**CPT1A Carnitine palmitoyltransferase 1A, Canis lupus**

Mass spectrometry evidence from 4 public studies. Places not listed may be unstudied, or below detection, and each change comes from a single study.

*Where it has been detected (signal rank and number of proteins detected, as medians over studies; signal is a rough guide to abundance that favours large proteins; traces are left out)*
* mammary tumor | #590 of 2000 (1 study)
* endothelial colony-forming cells | #1200 of 7200 (1 study)

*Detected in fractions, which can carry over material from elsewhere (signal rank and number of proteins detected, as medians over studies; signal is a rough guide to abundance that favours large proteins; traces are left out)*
* distal colon, mucus | #740 of 3600 (1 study)
* proximal colon, mucus | #700 of 3200 (1 study)
* cecum, mucus | #770 of 2700 (1 study)
* ileum, mucus | #940 of 3100 (1 study)

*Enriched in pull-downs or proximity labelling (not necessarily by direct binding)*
* claudin 10b pull-down vs GFP alone, in anti-GFP pull-downs from MDCK-C7 cells expressing tagged human claudins or GFP: 3.6× (n=4)
* claudin 11 pull-down vs GFP alone, in anti-GFP pull-downs from MDCK-C7 cells expressing tagged human claudins or GFP: 2× (n=4)
* claudin 12 pull-down vs GFP alone, in anti-GFP pull-downs from MDCK-C7 cells expressing tagged human claudins or GFP: 4.3× (n=4)
* claudin 5 pull-down vs GFP alone, in anti-GFP pull-downs from MDCK-C7 cells expressing tagged human claudins or GFP: 3.6× (n=4)